# Cricetulus griseus I79_002180, Vinculin

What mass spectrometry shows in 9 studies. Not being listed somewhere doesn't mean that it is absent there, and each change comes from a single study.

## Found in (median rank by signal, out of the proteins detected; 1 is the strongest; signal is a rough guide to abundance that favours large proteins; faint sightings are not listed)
CHO-K1 cells [no. 180 of 3000 (5 studies, 42 to 410)]
CHO-K1GS cells [no. 400 of 4700 (1 study)]
CHO cells [no. 500 of 1100 (1 study)]
V79 cells [no. 1200 of 2200 (1 study)]

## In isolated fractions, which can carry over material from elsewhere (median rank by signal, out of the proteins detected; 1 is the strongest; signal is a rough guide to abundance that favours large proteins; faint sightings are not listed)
CHO cells, culture medium [no. 230 of 1400 (1 study)]
CHO cells, subcellular fractions pooled [no. 530 of 4600 (1 study)]